Os08g0327400, Enoyl-[acyl-carrier-protein] reductase [NADH] 1, chloroplastic in Oryza sativa [Q6Z0I4]

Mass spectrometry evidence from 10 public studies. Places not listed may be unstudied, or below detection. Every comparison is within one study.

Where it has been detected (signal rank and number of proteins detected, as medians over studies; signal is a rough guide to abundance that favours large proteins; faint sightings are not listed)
- seed — rank 370 of 6000 (1 study)
- shoot (Oryza sativa with Rhizoctonia solani) — rank 330 of 4300 (1 study)
- leaf — rank 440 of 6800 (6 studies, 240 to 1300)
- shoot — rank 370 of 4300 (1 study)
- leaf (Oryza sativa with Magnaporthe oryzae) — rank 380 of 2300 (1 study)
- cultured cells — rank 560 of 1900 (1 study)
- seedling — rank 930 of 4200 (1 study)
- anther — rank 660 of 1700 (1 study)